Proteome of Pseudomonas putida KT2440 carrying an empty vector, without isoprenol [1-504 of 1514]

This is the baseline for Pseudomonas putida KT2440 carrying an empty plasmid vector and grown without isoprenol. It serves as the reference for judging how the native proteome responds when the alcohol is added.

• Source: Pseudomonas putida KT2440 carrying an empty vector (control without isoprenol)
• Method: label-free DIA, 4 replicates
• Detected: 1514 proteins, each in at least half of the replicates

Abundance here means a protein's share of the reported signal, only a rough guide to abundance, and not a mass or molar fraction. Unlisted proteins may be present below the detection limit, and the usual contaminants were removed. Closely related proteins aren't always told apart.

| Gene | Name | Amount (ppm) |
| --- | --- | --- |
| tufB | Elongation factor Tu-B | 34000 |
| groEL | Chaperonin GroEL | 18000 |
| rpsA | 30S ribosomal protein S1 | 14000 |
| fusA | Elongation factor G 1 | 13000 |
| sucC | Succinate--CoA ligase [ADP-forming] subunit beta | 12000 |
| rpoB | DNA-directed RNA polymerase subunit beta | 12000 |
| atpD | ATP synthase subunit beta | 11000 |
| fliC | Flagellin | 10000 |
| PP_1084 | Antioxidant, AhpC/Tsa family | 10000 |
| oprF | Outer membrane protein OprF | 10000 |
| rplA | Large ribosomal subunit protein uL1 | 10000 |
| rplB | Large ribosomal subunit protein uL2 | 9400 |
| rpoC | DNA-directed RNA polymerase subunit beta' | 9400 |
| tsf | Elongation factor Ts | 9000 |
| arcA | Arginine deiminase | 9000 |
| PP_1015 | Sugar ABC transporter, periplasmic sugar-binding protein | 9000 |
| dnaK | Chaperone protein DnaK | 8700 |
| PP_4012 | Isocitrate dehydrogenase, NADP-dependent, monomeric-type | 8300 |
| atpA | ATP synthase subunit alpha | 7700 |
| acnB | Aconitate hydratase B | 7600 |
| PP_1018 | Sugar ABC transporter, ATP-binding subunit | 7300 |
| rplC | Large ribosomal subunit protein uL3 | 7100 |
| gap-1 | Glyceraldehyde-3-phosphate dehydrogenase | 7000 |
| oprH | Outer membrane protein H1 | 6800 |
| htpG | Chaperone protein HtpG | 6100 |
| pnp | Polyribonucleotide nucleotidyltransferase | 5900 |
| kgdB | Dihydrolipoyllysine-residue succinyltransferase component of 2-oxoglutarate dehydrogenase complex | 5800 |
| sucD | Succinyl-CoA ligase | 5600 |
| infB | Translation initiation factor IF-2 | 5400 |
| rpsH | Small ribosomal subunit protein uS8 | 5300 |
| metK | S-adenosylmethionine synthase | 5200 |
| PP_0545 | Aldehyde dehydrogenase family protein | 5000 |
| PP_4034 | N-carbamoyl-beta-alanine amidohydrolase, putative | 5000 |
| rplL | Large ribosomal subunit protein bL12 | 4900 |
| rpsJ | Small ribosomal subunit protein uS10 | 4800 |
| rpsG | Small ribosomal subunit protein uS7 | 4800 |
| rplP | Large ribosomal subunit protein uL16 | 4800 |
| rpsL | Small ribosomal subunit protein uS12 | 4700 |
| PP_0168 | Surface adhesion protein, putative | 4700 |
| aceE | Pyruvate dehydrogenase E1 component | 4600 |
| aceF | Acetyltransferase component of pyruvate dehydrogenase complex | 4400 |
| ilvC | Ketol-acid reductoisomerase (NADP(+)) | 4400 |
| rplY | Large ribosomal subunit protein bL25 | 4400 |
| rplK | Large ribosomal subunit protein uL11 | 4400 |
| tig | Trigger factor | 4300 |
| rplJ | Large ribosomal subunit protein uL10 | 4300 |
| arcB | Ornithine carbamoyltransferase, catabolic | 4100 |
| oprB-1 | Porin B | 4100 |
| rpsC | Small ribosomal subunit protein uS3 | 4100 |
| gap-2 | Glyceraldehyde-3-phosphate dehydrogenase | 4100 |
| PP_3783 | Syringomycin biosynthesis enzyme 2 | 4100 |
| kgdA | 2-oxoglutarate dehydrogenase, E1 component | 3900 |
| maeB | Malic enzyme | 3800 |
| lpdG | Dihydrolipoyl dehydrogenase | 3800 |
| rpsD | Small ribosomal subunit protein uS4 | 3800 |
| rplE | Large ribosomal subunit protein uL5 | 3600 |
| rne | Ribonuclease E | 3500 |
| glnA | Glutamine synthetase | 3500 |
| hupB | DNA-binding protein HU-beta | 3400 |
| PP_4202 | Electron transfer flavoprotein, beta subunit | 3400 |
| groES | Co-chaperonin GroES | 3300 |
| gltA | Citrate synthase | 3300 |
| rplS | Large ribosomal subunit protein bL19 | 3300 |
| oprI | Outer membrane lipoprotein OprI | 3200 |
| rplD | Large ribosomal subunit protein uL4 | 3200 |
| PP_4037 | Glutamate synthase, small subunit, putative | 3200 |
| rplI | Large ribosomal subunit protein bL9 | 3100 |
| rpsB | Small ribosomal subunit protein uS2 | 3100 |
| carB | Carbamoyl phosphate synthase large chain | 3000 |
| clpB | Chaperone protein ClpB | 3000 |
| rpsF | Small ribosomal subunit protein bS6 | 3000 |
| oadA | Oxaloacetate decarboxylase, alpha subunit | 3000 |
| leuA | 2-isopropylmalate synthase | 2900 |
| rpsK | Small ribosomal subunit protein uS11 | 2900 |
| PP_3839 | Alcohol dehydrogenase, zinc-containing | 2900 |
| serA | D-3-phosphoglycerate dehydrogenase | 2900 |
| sdhA | Succinate dehydrogenase flavoprotein subunit | 2900 |
| rpsP | Small ribosomal subunit protein bS16 | 2800 |
| argG | Argininosuccinate synthase | 2800 |
| cspA-2 | Cold shock protein CspA | 2800 |
| nrdA | Ribonucleoside-diphosphate reductase | 2700 |
| gltB | Glutamate synthase, large subunit | 2700 |
| fda | Fructose-1,6-bisphosphate aldolase | 2700 |
| rpoA | DNA-directed RNA polymerase subunit alpha | 2700 |
| proC-1 | Pyrroline-5-carboxylate reductase | 2600 |
| rpsE | Small ribosomal subunit protein uS5 | 2600 |
| rplO | Large ribosomal subunit protein uL15 | 2500 |
| atpF | ATP synthase subunit b | 2500 |
| rpsS | Small ribosomal subunit protein uS19 | 2500 |
| purL | Phosphoribosylformylglycinamidine synthase | 2400 |
| nuoG | NADH-quinone oxidoreductase subunit G | 2400 |
| PP_0397 | Protein kinase | 2400 |
| alaS | Alanine--tRNA ligase | 2400 |
| valS | Valine--tRNA ligase | 2400 |
| PP_3784 | Conserved domain protein | 2300 |
| rplX | Large ribosomal subunit protein uL24 | 2300 |
| PP_3095 | Chaperone-associated ATPase, putative | 2300 |
| glyA2 | Serine hydroxymethyltransferase 2 | 2200 |
| pgl | 6-phosphogluconolactonase | 2200 |
| PP_3089 | Type VI secretion system effector, Hcp1 family | 2200 |
| PP_2080 | NAD-specific glutamate dehydrogenase | 2200 |
| rho | Transcription termination factor Rho | 2100 |
| cysNC | Sulfate adenylyltransferase subunit 1 | 2100 |
| rplR | Large ribosomal subunit protein uL18 | 2100 |
| aspS | Aspartate--tRNA(Asp/Asn) ligase | 2100 |
| rpsM | Small ribosomal subunit protein uS13 | 2100 |
| ppsA | Phosphoenolpyruvate synthase | 2100 |
| icd | Isocitrate dehydrogenase | 2100 |
| tufA | Elongation factor Tu-A | 2100 |
| nusA | Transcription termination/antitermination protein NusA | 2000 |
| lon-2 | Lon protease | 2000 |
| trpE | Anthranilate synthase, component I | 2000 |
| PP_1366 | Transcriptional regulator MvaT, P16 subunit | 2000 |
| edd | 6-phosphogluconate dehydratase | 2000 |
| tpx | Probable thiol peroxidase | 1900 |
| rplU | Large ribosomal subunit protein bL21 | 1900 |
| atpG | ATP synthase gamma chain | 1900 |
| pykA | Pyruvate kinase | 1900 |
| zwf-1 | Glucose-6-phosphate 1-dehydrogenase | 1900 |
| phoP | Transcriptional regulatory protein PhoP | 1900 |
| PP_4201 | Electron transfer flavoprotein, alpha subunit | 1900 |
| ftsZ | Cell division protein FtsZ | 1900 |
| accC-1 | Acetyl-CoA carboxylase, biotin carboxylase | 1900 |
| pyrG | CTP synthase | 1800 |
| deaD | ATP-dependent RNA helicase DeaD | 1800 |
| rpsU | Small ribosomal subunit protein bS21 | 1800 |
| PP_1786 | Glycosyl transferase, putative | 1800 |
| rpsN | Small ribosomal subunit protein uS14 | 1800 |
| PP_2052 | Hydrolase, haloacid dehalogenase-like family | 1800 |
| rplF | Large ribosomal subunit protein uL6 | 1800 |
| PP_4473 | Aspartate kinase | 1800 |
| PP_0897 | Fumarate hydratase, class I | 1800 |
| accC-2 | Acetyl-CoA carboxylase, biotin carboxylase | 1800 |
| lysS | Lysine--tRNA ligase | 1800 |
| clpX | ATP-dependent Clp protease ATP-binding subunit ClpX | 1700 |
| PP_0674 | ABC transporter, ATP-binding protein | 1700 |
| leuS | Leucine--tRNA ligase | 1700 |
| secA | Protein translocase subunit SecA | 1700 |
| infC | Translation initiation factor IF-3 | 1700 |
| gntP | Gluconate transporter | 1600 |
| PP_0258 | LysM domain protein | 1600 |
| PP_4038 | Dihydroorotate dehydrogenase family protein | 1600 |
| rpmB | Large ribosomal subunit protein bL28 | 1600 |
| rpmC | Large ribosomal subunit protein uL29 | 1600 |
| metG | Methionine--tRNA ligase | 1500 |
| PP_3781 | Oxygen-independent Coproporphyrinogen III oxidase family protein | 1500 |
| davT | 5-aminovalerate aminotransferase DavT | 1500 |
| prs | Ribose-phosphate pyrophosphokinase | 1500 |
| PP_1210 | DNA-binding stress protein, putative | 1500 |
| tktA | Transketolase | 1500 |
| cysI | Sulphite reductase hemoprotein, beta subunit | 1500 |
| purA | Adenylosuccinate synthetase | 1500 |
| rplT | Large ribosomal subunit protein bL20 | 1400 |
| PP_0913 | Imelysin-like domain-containing protein | 1400 |
| PP_0817 | Aminotransferase, class I | 1400 |
| frr | Ribosome-recycling factor | 1400 |
| ilvD | Dihydroxy-acid dehydratase | 1400 |
| eda | 2-dehydro-3-deoxyphosphogluconate aldolase/4-hydroxy-2-oxoglutarate aldolase | 1400 |
| guaA | GMP synthase [glutamine-hydrolyzing] | 1400 |
| mreB | Rod shape-determining protein MreB | 1400 |
| ilvE | Branched-chain-amino-acid aminotransferase | 1400 |
| pal | Peptidoglycan-associated lipoprotein | 1400 |
| tolC | Agglutination protein | 1300 |
| PP_0806 | Surface adhesion protein, putative | 1300 |
| ftsH | ATP-dependent zinc metalloprotease FtsH | 1300 |
| acsA1 | Acetyl-coenzyme A synthetase 1 | 1300 |
| PP_2928 | Saccharopine dehydrogenase | 1300 |
| eno | Enolase | 1300 |
| tyrB-1 | Aromatic-amino-acid aminotransferase | 1300 |
| clpA | ATP-dependent Clp protease, ATP-binding subunit ClpA | 1300 |
| fabB | 3-oxoacyl-(Acyl-carrier-protein) synthase I | 1300 |
| arcC | Carbamate kinase | 1300 |
| glyS | Glycine--tRNA ligase beta subunit | 1300 |
| fabV | Enoyl-[acyl-carrier-protein] reductase [NADH] | 1200 |
| guaB | Inosine-5'-monophosphate dehydrogenase | 1200 |
| rplQ | Large ribosomal subunit protein bL17 | 1200 |
| rpsI | Small ribosomal subunit protein uS9 | 1200 |
| ndk | Nucleoside diphosphate kinase | 1200 |
| algY | Alginate biosynthesis negative regulator, serine protease AlgY | 1200 |
| potF-2 | Putrescine ABC transporter, periplasmic putrescine-binding protein | 1200 |
| cynT | Carbonic anhydrase | 1200 |
| proS | Proline--tRNA ligase | 1200 |
| thrS | Threonine--tRNA ligase | 1200 |
| dacA | D-alanyl-D-alanine carboxypeptidase | 1200 |
| PP_5044 | GTP-binding protein TypA/BipA | 1200 |
| rpoS | RNA polymerase sigma factor RpoS | 1200 |
| PP_3099 | Uricase/urate oxidase | 1100 |
| PP_2648 | Universal stress protein family | 1100 |
| ileS | Isoleucine--tRNA ligase | 1100 |
| zipA | Cell division protein ZipA | 1100 |
| cobW | Cobalamin biosynthesis protein CobW | 1100 |
| acpP | Acyl carrier protein | 1100 |
| ftsA | Cell division protein ftsA | 1100 |
| ilvB | Acetolactate synthase | 1100 |
| nuoF | NADH dehydrogenase I, F subunit | 1100 |
| iscS | Cysteine desulfurase IscS | 1100 |
| leuC | 3-isopropylmalate dehydratase large subunit | 1100 |
| rpoD | RNA polymerase sigma factor RpoD | 1100 |
| prlC | Oligopeptidase A | 1100 |
| argH | Argininosuccinate lyase | 1100 |
| rpmD | Large ribosomal subunit protein uL30 | 1100 |
| rplW | Large ribosomal subunit protein uL23 | 1100 |
| nuoC | NADH-quinone oxidoreductase subunit C/D | 1100 |
| ahpC | Alkyl hydroperoxide reductase, C subunit | 1100 |
| rplM | Large ribosomal subunit protein uL13 | 1100 |
| rhlE | ATP-dependent RNA helicase RhlE | 1000 |
| dapB | 4-hydroxy-tetrahydrodipicolinate reductase | 1000 |
| davD | Glutarate-semialdehyde dehydrogenase | 1000 |
| gyrA | DNA gyrase subunit A | 1000 |
| fpr | Ferredoxin--NADP reductase | 1000 |
| trx-2 | Thioredoxin | 1000 |
| pheT | Phenylalanine--tRNA ligase beta subunit | 1000 |
| purF | Amidophosphoribosyltransferase | 1000 |
| gltD | Glutamate synthase, small subunit | 1000 |
| hisD | Histidinol dehydrogenase | 1000 |
| carA | Carbamoyl phosphate synthase small chain | 1000 |
| PP_1478 | Xenobiotic reductase, putative | 1000 |
| galU | UTP--glucose-1-phosphate uridylyltransferase | 1000 |
| PP_1071 | Amino acid ABC transporter, periplasmic amino acid-binding protein | 990 |
| gmd | GDP-mannose 4,6-dehydratase | 990 |
| purM | Phosphoribosylformylglycinamidine cyclo-ligase | 980 |
| serS | Serine--tRNA ligase | 980 |
| PP_3106 | Uncharacterized protein | 970 |
| argS | Arginine--tRNA ligase | 960 |
| rplN | Large ribosomal subunit protein uL14 | 960 |
| dapD | 2,3,4,5-tetrahydropyridine-2,6-dicarboxylate N-succinyltransferase | 960 |
| efp | Elongation factor P | 960 |
| adk | Adenylate kinase | 960 |
| gyrB | DNA gyrase subunit B | 950 |
| hflK | HflK protein | 950 |
| tolB | Tol-Pal system protein TolB | 940 |
| thrC | Threonine synthase | 940 |
| potG | Polyamine-transporting ATPase | 910 |
| hom | Homoserine dehydrogenase | 900 |
| PP_0868 | Glycine betaine/carnitine/choline ABC transporter, ATP-binding protein, putative | 900 |
| ppiB | Peptidyl-prolyl cis-trans isomerase | 880 |
| hslU | ATP-dependent protease ATPase subunit HslU | 880 |
| atpH | ATP synthase subunit delta | 880 |
| fklB-2 | Peptidyl-prolyl cis-trans isomerase | 880 |
| recA | Protein RecA | 880 |
| aceA | Isocitrate lyase | 870 |
| pgk | Phosphoglycerate kinase | 870 |
| glcB | Malate synthase G | 870 |
| PP_3091 | ImcF-like family protein | 870 |
| mpl | UDP-N-acetylmuramate:L-alanyl-gamma-D-glutamyl-meso-diaminopimelate ligase | 870 |
| rplV | Large ribosomal subunit protein uL22 | 870 |
| yajC | Preprotein translocase, YajC subunit | 870 |
| pepN | Aminopeptidase N | 860 |
| nadE | NH(3)-dependent NAD(+) synthetase | 860 |
| trpB | Tryptophan synthase beta chain | 860 |
| PP_2304 | Peptidylprolyl isomerase | 850 |
| hupN | DNA-binding protein HU, form N | 840 |
| leuB | 3-isopropylmalate dehydrogenase | 840 |
| PP_3662 | Decarboxylase family protein | 830 |
| sodB | Superoxide dismutase [Fe] | 830 |
| rpsQ | Small ribosomal subunit protein uS17 | 830 |
| PP_2292 | Uncharacterized protein | 820 |
| trpA | Tryptophan synthase alpha chain | 810 |
| algP | Alginate regulatory protein AlgP | 810 |
| thiC | Phosphomethylpyrimidine synthase | 800 |
| serB | Phosphoserine phosphatase | 800 |
| pgi2 | Glucose-6-phosphate isomerase 2 | 790 |
| rmlA | Glucose-1-phosphate thymidylyltransferase | 780 |
| ccoP-2 | Cbb3-type cytochrome c oxidase subunit | 780 |
| katG | Catalase-peroxidase | 780 |
| PP_5395 | N(4)-bis(aminopropyl)spermidine synthase C-terminal domain-containing protein | 770 |
| PP_1791 | Aldolase/synthase, putative | 760 |
| minD | Site-determining protein | 760 |
| petA | Ubiquinol-cytochrome c reductase iron-sulfur subunit | 750 |
| ppa | Inorganic pyrophosphatase | 750 |
| trpD | Anthranilate phosphoribosyltransferase | 750 |
| PP_1099 | Cold-shock domain family protein | 750 |
| ilvN | Acetolactate synthase, small subunit | 740 |
| dnaJ | Chaperone protein DnaJ | 740 |
| nrdB | Ribonucleoside-diphosphate reductase subunit beta | 740 |
| lepA | Elongation factor 4 | 740 |
| PP_3785 | Uncharacterized protein | 730 |
| PP_1238 | Lipoprotein, putative | 730 |
| hisA | 1-(5-phosphoribosyl)-5-[(5-phosphoribosylamino)methylideneamino] imidazole-4-carboxamide isomerase | 730 |
| PP_3775 | Sarcosine oxidase, putative | 730 |
| lsfA | Antioxidant protein LsfA | 720 |
| secD | Protein translocase subunit SecD | 720 |
| atpC | ATP synthase epsilon chain | 720 |
| sdhB | Succinate dehydrogenase, iron-sulfur protein | 710 |
| hisZ | ATP phosphoribosyltransferase regulatory subunit | 700 |
| accB | Acetyl-CoA carboxylase, biotin carboxyl carrier protein | 700 |
| trxB | Thioredoxin reductase | 700 |
| fabG | 3-oxoacyl-(Acyl-carrier-protein) reductase | 700 |
| oprD | Porin D | 690 |
| PP_1016 | Sugar ABC transporter, permease protein | 680 |
| metXS | Homoserine O-succinyltransferase | 680 |
| ppc | Phosphoenolpyruvate carboxylase | 670 |
| PP_3443 | Glyceraldehyde-3-phosphate dehydrogenase, putative | 670 |
| PP_3787 | Beta-ketoacyl-[acyl-carrier-protein] synthase III N-terminal domain-containing protein | 670 |
| ppk | Polyphosphate kinase | 670 |
| murA | UDP-N-acetylglucosamine 1-carboxyvinyltransferase | 660 |
| hemL | Glutamate-1-semialdehyde 2,1-aminomutase | 660 |
| qor-1 | Quinone oxidoreductase | 660 |
| gpmI | 2,3-bisphosphoglycerate-independent phosphoglycerate mutase | 660 |
| dksA | RNA polymerase-binding transcription factor DksA | 660 |
| PP_3777 | Methyltransferase domain-containing protein | 660 |
| dnaN | Beta sliding clamp | 660 |
| PP_1014 | Aldose-ketose isomerase | 660 |
| glmU | Bifunctional protein GlmU | 660 |
| PP_4203 | Electron transfer flavoprotein-ubiquinone oxidoreductase, putative | 650 |
| PP_3100 | Type VI secretion protein | 650 |
| fliD | Flagellar hook-associated protein 2 | 650 |
| PP_4684 | Aminoglycoside phosphotransferase domain-containing protein | 650 |
| secB | Protein-export protein SecB | 640 |
| ompR-1 | DNA-binding response regulator OmpR | 640 |
| hupA | DNA-binding protein HU-alpha | 640 |
| PP_2335 | Citrate synthase | 630 |
| nusG | Transcription termination/antitermination protein NusG | 630 |
| sdhC | Succinate dehydrogenase, cytochrome b556 subunit | 630 |
| purB | Adenylosuccinate lyase | 630 |
| kguD | 2-ketogluconate 6-phosphate reductase | 630 |
| ompH | Outer membrane protein OmpH | 630 |
| PP_1776 | Mannose-6-phosphate isomerase/mannose-1-phosphate guanylyltransferase | 630 |
| purC | Phosphoribosylaminoimidazole-succinocarboxamide synthase | 630 |
| glgP | Alpha-1,4 glucan phosphorylase | 620 |
| lptE | LPS-assembly lipoprotein LptE | 620 |
| prc | Tail-specific protease prc | 620 |
| asnB | Asparagine synthetase | 620 |
| PP_2336 | Aconitate hydratase, putative | 620 |
| accD | Acetyl-coenzyme A carboxylase carboxyl transferase subunit beta | 610 |
| PP_0680 | ATP-dependent protease, putative | 610 |
| PP_0287 | AsmA domain-containing protein | 610 |
| fadD | Long-chain-fatty-acid-CoA ligase | 610 |
| clpP | ATP-dependent Clp protease proteolytic subunit | 610 |
| glmM | Phosphoglucosamine mutase | 610 |
| obg | GTPase Obg | 600 |
| PP_2105 | DUF883 domain-containing protein | 600 |
| hisS | Histidine--tRNA ligase | 600 |
| braC | Branched-chain amino acid ABC transporter, periplasmic amino acid-binding protein | 590 |
| parC | DNA topoisomerase 4 subunit A | 590 |
| ychF | Ribosome-binding ATPase YchF | 590 |
| PP_3904 | Uncharacterized protein | 590 |
| argB | Acetylglutamate kinase | 580 |
| lpxC | UDP-3-O-acyl-N-acetylglucosamine deacetylase | 580 |
| PP_3788 | Non-ribosomal peptide synthetase, putative | 580 |
| PP_0766 | DUF1329 domain-containing protein | 580 |
| hflC | Protein HflC | 570 |
| cheW | Purine-binding chemotaxis protein CheW | 570 |
| PP_0584 | Methyl-accepting chemotaxis transducer | 570 |
| bamB | Outer membrane protein assembly factor BamB | 570 |
| zapE | Cell division protein ZapE | 550 |
| topA | DNA topoisomerase 1 | 550 |
| opgG | Glucans biosynthesis protein G | 550 |
| glk | Glucokinase | 550 |
| cstA | Carbon starvation protein CstA | 540 |
| secY | Protein translocase subunit SecY | 540 |
| gatB | Aspartyl/glutamyl-tRNA(Asn/Gln) amidotransferase subunit B | 540 |
| PP_4448 | Helicase HerA central domain-containing protein | 540 |
| PP_2189 | DUF883 domain-containing protein | 540 |
| rpsR | Small ribosomal subunit protein bS18 | 530 |
| rpmF | Large ribosomal subunit protein bL32 | 530 |
| coaD | Phosphopantetheine adenylyltransferase | 530 |
| acnA | Aconitate hydratase | 530 |
| accA | Acetyl-coenzyme A carboxylase carboxyl transferase subunit alpha | 520 |
| ispG | 4-hydroxy-3-methylbut-2-en-1-yl diphosphate synthase (flavodoxin) | 520 |
| gnuK | Gluconokinase | 520 |
| PP_0855 | Ancillary SecYEG translocon subunit | 520 |
| pyrH | Uridylate kinase | 510 |
| PP_2233 | Hydrolase, isochorismatase family | 510 |
| metF | Methylenetetrahydrofolate reductase | 510 |
| PP_0885 | Dipeptide ABC transporter, periplasmic peptide-binding protein | 510 |
| hfq | RNA-binding protein Hfq | 510 |
| PP_3786 | Aminotransferase | 500 |
| PP_0985 | Cold-shock domain family protein | 500 |
| ftsY | Signal recognition particle receptor FtsY | 500 |
| cyoB | Cytochrome o ubiquinol oxidase, subunit I | 500 |
| grpE | Protein GrpE | 500 |
| PP_3693 | Transcriptional regulator MvaT, P16 subunit, putative | 490 |
| PP_3108 | Rhs-related protein | 490 |
| PP_2187 | Universal stress protein family | 490 |
| cyoA | Cytochrome o ubiquinol oxidase, subunit II | 490 |
| speA | Biosynthetic arginine decarboxylase | 490 |
| tyrB-2 | Aromatic-amino-acid aminotransferase | 490 |
| hscA | Chaperone protein HscA homolog | 490 |
| PP_1502 | OmpA family protein | 480 |
| PP_5077 | SPOR domain-containing protein | 480 |
| yidC | Membrane protein insertase YidC | 480 |
| PP_4898 | tRNA threonylcarbamoyladenosine biosynthesis protein TsaE | 480 |
| pmbA | PmbA protein | 480 |
| PP_1993 | Motility protein fimV | 480 |
| pyrC | Dihydroorotase | 470 |
| rpmI | Large ribosomal subunit protein bL35 | 470 |
| PP_1787 | Tetratricopeptide repeat protein | 470 |
| trpC | Indole-3-glycerol phosphate synthase | 470 |
| gltR-2 | DNA-binding response regulator GltR | 470 |
| PP_4545 | 3-oxoacyl-(Acyl-carrier-protein) synthase III, putative | 470 |
| bamD | Outer membrane protein assembly factor BamD | 470 |
| PP_0564 | DUF2333 family protein | 470 |
| PP_1157 | Acetolactate synthase, catabolic, putative | 460 |
| ppiC-2 | Peptidyl-prolyl cis-trans isomerase C | 460 |
| argD | Acetylornithine aminotransferase | 460 |
| PP_3491 | Enoly-coenzyme A hydratase/isomerase family protein | 450 |
| PP_4532 | ATP-dependent RNA helicase, DEAD box family | 450 |
| PP_5234 | Nitrogen regulatory protein P-II | 450 |
| PP_3379 | Epimerase KguE, putative | 450 |
| rmlB | dTDP-glucose 4,6-dehydratase | 450 |
| PP_5058 | Carboxyl-terminal protease | 440 |
| PP_1893 | Acyl-CoA dehydrogenase, putative | 440 |
| glgX | Glycogen operon protein GlgX homolog | 440 |
| mqo1 | Probable malate:quinone oxidoreductase 1 | 440 |
| ispB | Octylprenyl diphosphate synthase | 440 |
| PP_4639 | CobW/P47K family protein | 440 |
| relA | GTP pyrophosphokinase | 440 |
| cysS | Cysteine--tRNA ligase | 440 |
| PP_3957 | Choline/carnitine/betaine transporter family protein | 440 |
| algC | Phosphomannomutase/phosphoglucomutase | 440 |
| PP_0570 | Extracellular protein, putative | 430 |
| PP_1121 | OmpA family protein | 430 |
| surA | Chaperone SurA | 430 |
| petC | Ubiquinol--cytochrome c reductase, cytochrome c1 | 430 |
| iscU | Iron-sulfur cluster assembly scaffold protein IscU | 430 |
| PP_3754 | Beta-ketothiolase | 430 |
| asd | Aspartate-semialdehyde dehydrogenase | 420 |
| fadB1x | Enoyl-CoA hydratase/isomerase FadB1x | 420 |
| PP_5365 | Cyclopropane-fatty-acyl-phospholipid synthase, putative | 420 |
| pepA | Probable cytosol aminopeptidase | 420 |
| lipA | Lipoyl synthase | 420 |
| gltX | Glutamate--tRNA ligase | 420 |
| gdhA | Glutamate dehydrogenase | 420 |
| hpf | Ribosome hibernation promoting factor | 420 |
| fadB | Fatty acid oxidation complex subunit alpha | 420 |
| gatA | Glutamyl-tRNA(Gln) amidotransferase subunit A | 420 |
| PP_4696 | Nitrogen regulation protein NR(I) | 420 |
| hisC | Histidinol-phosphate aminotransferase | 410 |
| nadC | Nicotinate-nucleotide pyrophosphorylase | 410 |
| PP_0396 | UPF0229 protein PP_0396 | 410 |
| PP_3761 | Sensor histidine kinase/response regulator | 410 |
| proB | Glutamate 5-kinase | 410 |
| PP_5278 | Aldehyde dehydrogenase family protein | 410 |
| hisG | ATP phosphoribosyltransferase | 410 |
| glnS | Glutamine--tRNA ligase | 410 |
| PP_3093 | Type VI secretion system baseplate subunit TssK | 410 |
| cspA-1 | Cold shock protein CspA | 400 |
| ppnP | Pyrimidine/purine nucleoside phosphorylase | 400 |
| tyrS | Tyrosine--tRNA ligase | 400 |
| PP_0773 | OmpA family protein | 390 |
| PP_5008 | Polyhydroxyalkanoate granule-associated protein GA1 | 390 |
| PP_5183 | Glutamine synthetase, putative | 390 |
| uvrA | UvrABC system protein A | 390 |
| cysK | Cysteine synthase | 390 |
| PP_0368 | Acyl-CoA dehydrogenase, putative | 390 |
| PP_1770 | 3-phosphoshikimate 1-carboxyvinyltransferase | 390 |
| PP_4944 | Carbamoyltransferase, NodU family | 390 |
| purE | N5-carboxyaminoimidazole ribonucleotide mutase | 380 |
| hemE | Uroporphyrinogen decarboxylase | 380 |
| leuD | 3-isopropylmalate dehydratase small subunit | 380 |
| nuoB | NADH-quinone oxidoreductase subunit B | 380 |
| PP_0395 | Type IV piliation protein | 380 |
| dxs | 1-deoxy-D-xylulose-5-phosphate synthase | 380 |
| ccoO-1 | Cytochrome c oxidase, cbb3-type, subunit II | 380 |
| hemY | HemY protein | 380 |
| PP_2320 | L,D-TPase catalytic domain-containing protein | 370 |
| metH | 5-methyltetrahydrofolate--homocysteine methyltransferase | 370 |
| PP_1792 | Glycosyl transferase, group 2 family protein | 370 |
| vacB | Ribonuclease R | 360 |
| mscL | Large-conductance mechanosensitive channel | 360 |
| PP_1111 | Synthetase, putative | 360 |
| PP_4486 | Basic amino acid ABC transporter, periplasmic basic amino acid-binding protein | 360 |
| nuoI | NADH-quinone oxidoreductase subunit I | 360 |
| purH | Bifunctional purine biosynthesis protein PurH | 360 |
| slyD | Peptidyl-prolyl cis-trans isomerase | 360 |
| PP_3578 | Phosphoglucomutase, alpha-D-glucose phosphate-specific | 350 |
| PP_1068 | Amino acid ABC transporter, ATP-binding protein | 350 |
| ansB | Glutaminase-asparaginase | 350 |
| PP_1481 | Betaine aldehyde dehydrogenase, putative | 350 |
| pheS | Phenylalanine--tRNA ligase alpha subunit | 350 |
| cbpA | Curved DNA-binding protein | 350 |
| aroF-1 | Phospho-2-dehydro-3-deoxyheptonate aldolase | 350 |
| putA | Bifunctional protein PutA | 350 |
| PP_1325 | Lipoprotein, putative | 340 |
| PP_0953 | ABC transporter, ATP-binding protein, putative | 340 |
| PP_1749 | Acetyltransferase, GNAT family | 340 |
| mgtE | Magnesium transporter MgtE | 340 |
| hemB-1 | Delta-aminolevulinic acid dehydratase | 340 |
| PP_1899 | ExbD/TolR family protein | 340 |
| argJ | Arginine biosynthesis bifunctional protein ArgJ | 340 |
| rpmA | Large ribosomal subunit protein bL27 | 340 |
| PP_5007 | Polyhydroxyalkanoate granule-associated protein GA2 | 340 |
| trpG | Anthranilate synthase, component II | 340 |
| cheA | Histidine kinase | 340 |
| phaA | Poly(3-hydroxyalkanoate) polymerase 1 | 340 |
| hemN | Coproporphyrinogen-III oxidase | 330 |
| PP_1588 | Aminotransferase, class I | 330 |
| bamA | Outer membrane protein assembly factor BamA | 330 |
| proA | Gamma-glutamyl phosphate reductase | 330 |
| ccmE | Cytochrome c-type biogenesis protein CcmE | 330 |
| rapA | RNA polymerase-associated protein RapA | 330 |
| ribH | 6,7-dimethyl-8-ribityllumazine synthase | 320 |
| argC1 | N-acetyl-gamma-glutamyl-phosphate reductase 1 | 320 |
| ribBA-1 | 3,4-dihydroxy-2-butanone 4-phosphate synthase | 320 |
| fumC | Fumarate hydratase class II | 320 |
| pyrB | Aspartate carbamoyltransferase catalytic subunit | 320 |
| PP_4867 | Branched-chain amino acid ABC transporter, periplasmic amino acid-binding protein | 320 |
| pyrD | Dihydroorotate dehydrogenase (quinone) | 320 |
| PP_5118 | Thiosulfate sulfurtransferase, putative | 320 |
| lon-1 | Lon protease | 320 |
| PP_1845 | Enoyl-CoA hydratase/isomerase family protein | 310 |
| fruB | Phosphotransferase system, fructose-specific EI/HPr/EIIA components | 310 |
| PP_1246 | Conserved domain protein | 310 |

Translation and chaperone proteins dominate, led by the vector-encoded gentamicin acetyltransferase AacC1, followed by elongation factor Tu, GroEL and ribosomal protein S1. Flagellin and the outer membrane porins OprF and OprH are also prominent, consistent with motile cells.